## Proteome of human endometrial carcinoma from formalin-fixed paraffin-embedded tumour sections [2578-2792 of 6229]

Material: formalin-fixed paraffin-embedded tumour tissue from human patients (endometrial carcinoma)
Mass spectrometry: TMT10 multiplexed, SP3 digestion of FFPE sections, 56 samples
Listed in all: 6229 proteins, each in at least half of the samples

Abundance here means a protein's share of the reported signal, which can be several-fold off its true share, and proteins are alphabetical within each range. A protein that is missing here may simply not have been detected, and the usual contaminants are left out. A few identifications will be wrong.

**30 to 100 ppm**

| Gene | Protein name |
| --- | --- |
| ABHD16A | Phosphatidylserine lipase ABHD16A |
| ABI1 | Abl interactor 1 |
| ACP1 | Low molecular weight phosphotyrosine protein phosphatase |
| ACSF3 | Malonate--CoA ligase ACSF3, mitochondrial |
| AGFG1 | Arf-GAP domain and FG repeat-containing protein 1 |
| AKR1C1 | Aldo-keto reductase family 1 member C1 |
| ANP32B | Acidic leucine-rich nuclear phosphoprotein 32 family member B |
| ARHGAP12 | Rho GTPase-activating protein 12 |
| ARL6IP4 | ADP-ribosylation factor-like protein 6-interacting protein 4 |
| ASNS | Asparagine synthetase [glutamine-hydrolyzing] |
| ATF7IP | Activating transcription factor 7-interacting protein 1 |
| ATP1B3 | Sodium/potassium-transporting ATPase subunit beta-3 |
| ATP6V1G1 | V-type proton ATPase subunit G 1 |
| ATXN10 | Ataxin-10 |
| AUP1 | Lipid droplet-regulating VLDL assembly factor AUP1 |
| BABAM1 | BRISC and BRCA1-A complex member 1 |
| BAG2 | BAG family molecular chaperone regulator 2 |
| BLMH | Bleomycin hydrolase |
| BPNT2 | Golgi-resident adenosine 3',5'-bisphosphate 3'-phosphatase |
| BRCC3 | Lys-63-specific deubiquitinase BRCC36 |
| C1QB | Complement C1q subcomponent subunit B |
| C1R | Complement C1r subcomponent |
| CAB39 | Calcium-binding protein 39 |
| CAMP | Cathelicidin antimicrobial peptide |
| CAPZA2 | F-actin-capping protein subunit alpha-2 |
| CC2D1B | Coiled-coil and C2 domain-containing protein 1B |
| CCDC137 | Coiled-coil domain-containing protein 137 |
| CCDC50 | Coiled-coil domain-containing protein 50 |
| CCNK | Cyclin-K |
| CD2BP2 | CD2 antigen cytoplasmic tail-binding protein 2 |
| CD46 | Membrane cofactor protein |
| CEP170B | Centrosomal protein of 170 kDa protein B |
| CHORDC1 | Cysteine and histidine-rich domain-containing protein 1 |
| CLEC3B | Tetranectin |
| CLIP2 | CAP-Gly domain-containing linker protein 2 |
| CLPTM1 | Putative lipid scramblase CLPTM1 |
| CLUH | Clustered mitochondria protein homolog |
| CLYBL | Citramalyl-CoA lyase, mitochondrial |
| CMBL | Carboxymethylenebutenolidase homolog |
| CMTR1 | Cap-specific mRNA (nucleoside-2'-O-)-methyltransferase 1 |
| COL2A1 | Collagen alpha-1(II) chain |
| COPE | Coatomer subunit epsilon |
| CPSF2 | Cleavage and polyadenylation specificity factor subunit 2 |
| CRABP2 | Cellular retinoic acid-binding protein 2 |
| CTNNA2 | Catenin alpha-2 |
| CWF19L1 | CWF19-like protein 1 |
| CZIB | CXXC motif containing zinc binding protein |
| DAG1 | Dystroglycan 1 |
| DAP3 | Small ribosomal subunit protein mS29 |
| DENND4C | DENN domain-containing protein 4C |
| DNAJA3 | DnaJ homolog subfamily A member 3, mitochondrial |
| DNAJC11 | DnaJ homolog subfamily C member 11 |
| DNAJC9 | DnaJ homolog subfamily C member 9 |
| DNPH1 | 5-hydroxymethyl-dUMP N-hydrolase |
| DRG2 | Developmentally-regulated GTP-binding protein 2 |
| DTYMK | Thymidylate kinase |
| ECI2 | Enoyl-CoA delta isomerase 2 |
| ELAC2 | Zinc phosphodiesterase ELAC protein 2 |
| ERAP2 | Endoplasmic reticulum aminopeptidase 2 |
| EXOC6B | Exocyst complex component 6B |
| EXOSC6 | Exosome complex component MTR3 |
| EXOSC7 | Exosome complex component RRP42 |
| F9 | Coagulation factor IX |
| FHL3 | Four and a half LIM domains protein 3 |
| FKBP11 | Peptidyl-prolyl cis-trans isomerase FKBP11 |
| FLYWCH2 | FLYWCH family member 2 |
| FMOD | Fibromodulin |
| FNDC3B | Fibronectin type III domain-containing protein 3B |
| GBA1 | Lysosomal acid glucosylceramidase |
| GET3 | ATPase GET3 |
| GGA2 | ADP-ribosylation factor-binding protein GGA2 |
| GGT5 | Glutathione hydrolase 5 proenzyme |
| GIPC1 | PDZ domain-containing protein GIPC1 |
| GOLM2 | Protein GOLM2 |
| GPNMB | Transmembrane glycoprotein NMB |
| HAGH | Hydroxyacylglutathione hydrolase, mitochondrial |
| HLA-C | HLA class I histocompatibility antigen, C alpha chain |
| HOOK2 | Protein Hook homolog 2 |
| HPCAL1 | Hippocalcin-like protein 1 |
| IGFBP2 | Insulin-like growth factor-binding protein 2 |
| IGHV1-69 | Immunoglobulin heavy variable 1-69 |
| IGKV2-40 | Immunoglobulin kappa variable 2-40 |
| IGKV3-20 | Immunoglobulin kappa variable 3-20 |
| INTS1 | Integrator complex subunit 1 |
| INTS12 | Integrator complex subunit 12 |
| ISY1 | Pre-mRNA-splicing factor ISY1 homolog |
| IVNS1ABP | Influenza virus NS1A-binding protein |
| IWS1 | Protein IWS1 homolog |
| KIAA1191 | Putative monooxygenase p33MONOX |
| KLC2 | Kinesin light chain 2 |
| KYAT3 | Kynurenine--oxoglutarate transaminase 3 |
| LAMTOR1 | Ragulator complex protein LAMTOR1 |
| LANCL1 | Glutathione S-transferase LANCL1 |
| LCMT1 | Leucine carboxyl methyltransferase 1 |
| LSS | Lanosterol synthase |
| LYN | Tyrosine-protein kinase Lyn |
| MANBAL | Protein MANBAL |
| MAPK14 | Mitogen-activated protein kinase 14 |
| MAPKAPK2 | MAP kinase-activated protein kinase 2 |
| MAPRE2 | Microtubule-associated protein RP/EB family member 2 |
| MBD1 | Methyl-CpG-binding domain protein 1 |
| MIPEP | Mitochondrial intermediate peptidase |
| MRPL16 | Large ribosomal subunit protein uL16m |
| MRPL2 | Large ribosomal subunit protein uL2m |
| MRPL21 | Large ribosomal subunit protein bL21m |
| MRPL46 | Large ribosomal subunit protein mL46 |
| MRPS15 | Small ribosomal subunit protein uS15m |
| MTMR12 | Myotubularin-related protein 12 |
| NCBP1 | Nuclear cap-binding protein subunit 1 |
| NCBP2 | Nuclear cap-binding protein subunit 2 |
| NDUFA2 | NADH dehydrogenase [ubiquinone] 1 alpha subcomplex subunit 2 |
| NDUFA4 | Cytochrome c oxidase subunit NDUFA4 |
| NDUFB9 | NADH dehydrogenase [ubiquinone] 1 beta subcomplex subunit 9 |
| NDUFS8 | NADH dehydrogenase [ubiquinone] iron-sulfur protein 8, mitochondrial |
| NELFB | Negative elongation factor B |
| NFRKB | Nuclear factor related to kappa-B-binding protein |
| NIF3L1 | NIF3-like protein 1 |
| NMI | N-myc-interactor |
| NQO1 | NAD(P)H dehydrogenase [quinone] 1 |
| NT5C2 | Cytosolic purine 5'-nucleotidase |
| NUBP1 | Cytosolic Fe-S cluster assembly factor NUBP1 |
| NUMB | Protein numb homolog |
| OSBPL3 | Oxysterol-binding protein-related protein 3 |
| OSGEP | tRNA N6-adenosine threonylcarbamoyltransferase |
| OTUD7B | OTU domain-containing protein 7B |
| PACSIN3 | Protein kinase C and casein kinase substrate in neurons protein 3 |
| PARP10 | Protein mono-ADP-ribosyltransferase PARP10 |
| PARS2 | Probable proline--tRNA ligase, mitochondrial |
| PATL1 | Protein PAT1 homolog 1 |
| PDIA5 | Protein disulfide-isomerase A5 |
| PEX14 | Peroxisomal membrane protein PEX14 |
| PEX19 | Peroxisomal biogenesis factor 19 |
| PFDN4 | Prefoldin subunit 4 |
| PFKFB2 | 6-phosphofructo-2-kinase/fructose-2,6-bisphosphatase 2 |
| PHF3 | PHD finger protein 3 |
| PLEKHA7 | Pleckstrin homology domain-containing family A member 7 |
| PM20D2 | Xaa-Arg dipeptidase |
| POLR1C | DNA-directed RNA polymerases I and III subunit RPAC1 |
| POLR2E | DNA-directed RNA polymerases I, II, and III subunit RPABC1 |
| PPIP5K2 | Inositol hexakisphosphate and diphosphoinositol-pentakisphosphate kinase 2 |
| PPOX | Protoporphyrinogen oxidase |
| PPP1R10 | Serine/threonine-protein phosphatase 1 regulatory subunit 10 |
| PPP2CB | Serine/threonine-protein phosphatase 2A catalytic subunit beta isoform |
| PPP6R3 | Serine/threonine-protein phosphatase 6 regulatory subunit 3 |
| PRPS1 | Ribose-phosphate pyrophosphokinase 1 |
| PRPS2 | Ribose-phosphate pyrophosphokinase 2 |
| PSMD8 | 26S proteasome non-ATPase regulatory subunit 8 |
| PSME3 | Proteasome activator complex subunit 3 |
| PTDSS1 | Phosphatidylserine synthase 1 |
| PYCARD | Apoptosis-associated speck-like protein containing a CARD |
| Q6ZSR9 | Uncharacterized protein FLJ45252 |
| RAB11FIP1 | Rab11 family-interacting protein 1 |
| RAB34 | Ras-related protein Rab-34 |
| RAI1 | Retinoic acid-induced protein 1 |
| RALBP1 | RalA-binding protein 1 |
| RALGAPA1 | Ral GTPase-activating protein subunit alpha-1 |
| RAP2B | Ras-related protein Rap-2b |
| RASAL1 | RasGAP-activating-like protein 1 |
| RBBP5 | Retinoblastoma-binding protein 5 |
| RBCK1 | RanBP-type and C3HC4-type zinc finger-containing protein 1 |
| RBP4 | Retinol-binding protein 4 |
| RCN2 | Reticulocalbin-2 |
| REPS1 | RalBP1-associated Eps domain-containing protein 1 |
| RHOT2 | Mitochondrial Rho GTPase 2 |
| RIC8A | Chaperone Ric-8A |
| RRP9 | U3 small nucleolar RNA-interacting protein 2 |
| RTCA | RNA 3'-terminal phosphate cyclase |
| RTF2 | Replication termination factor 2 |
| S100A10 | Protein S100-A10 |
| SCAMP1 | Secretory carrier-associated membrane protein 1 |
| SDAD1 | Protein SDA1 homolog |
| SDF2L1 | Stromal cell-derived factor 2-like protein 1 |
| SF3B6 | Splicing factor 3B subunit 6 |
| SLC30A9 | Proton-coupled zinc antiporter SLC30A9, mitochondrial |
| SLC35B2 | Adenosine 3'-phospho 5'-phosphosulfate transporter 1 |
| SLC44A1 | Choline transporter-like protein 1 |
| SMN1 | Survival motor neuron protein |
| SNX27 | Sorting nexin-27 |
| SPR | Sepiapterin reductase |
| SRPK2 | SRSF protein kinase 2 |
| STK4 | Serine/threonine-protein kinase 4 |
| STXBP6 | Syntaxin-binding protein 6 |
| TAX1BP3 | Tax1-binding protein 3 |
| TBC1D1 | TBC1 domain family member 1 |
| TBC1D15 | TBC1 domain family member 15 |
| TBCD | Tubulin-specific chaperone D |
| TBCE | Tubulin-specific chaperone E |
| TBL1XR1 | F-box-like/WD repeat-containing protein TBL1XR1 |
| TCIRG1 | V-type proton ATPase 116 kDa subunit a 3 |
| THOC1 | THO complex subunit 1 |
| THOC5 | THO complex subunit 5 |
| TJP3 | Tight junction protein ZO-3 |
| TLE3 | Transducin-like enhancer protein 3 |
| TMED7 | Transmembrane emp24 domain-containing protein 7 |
| TMT1A | Thiol S-methyltransferase TMT1A |
| TPP1 | Tripeptidyl-peptidase 1 |
| TPSAB1 | Tryptase alpha/beta-1 |
| TRPM4 | Transient receptor potential cation channel subfamily M member 4 |
| TSN | Translin |
| UBAP2 | Ubiquitin-associated protein 2 |
| UBE2K | Ubiquitin-conjugating enzyme E2 K |
| UBE4A | Ubiquitin conjugation factor E4 A |
| UBXN6 | UBX domain-containing protein 6 |
| UBXN7 | UBX domain-containing protein 7 |
| UCHL3 | Ubiquitin carboxyl-terminal hydrolase isozyme L3 |
| VAMP8 | Vesicle-associated membrane protein 8 |
| VWA1 | von Willebrand factor A domain-containing protein 1 |
| WASH2P | WAS protein family homolog 2 |
| WASHC5 | WASH complex subunit 5 |
| WASL | Actin nucleation-promoting factor WASL |
| XPNPEP3 | Xaa-Pro aminopeptidase 3 |
| XRN1 | 5'-3' exoribonuclease 1 |
| YTHDF2 | YTH domain-containing family protein 2 |
| ZMAT2 | Zinc finger matrin-type protein 2 |
| ZNF706 | Zinc finger protein 706 |